scoF (Cold shock protein ScoF) in Streptomyces coelicolor [P48859]

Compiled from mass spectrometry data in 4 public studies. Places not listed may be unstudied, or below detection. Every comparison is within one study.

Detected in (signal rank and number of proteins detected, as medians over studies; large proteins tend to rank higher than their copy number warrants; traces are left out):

cultured cells — rank 150 of 1900 (4 studies, 2 to 820)

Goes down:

strain 8H1B vs wild type, in Streptomyces coelicolor colonies grown on SFM agar: 1.6-fold (n=3)
strain 9H1B vs wild type, in Streptomyces coelicolor colonies grown on SFM agar: 1.6-fold (n=3)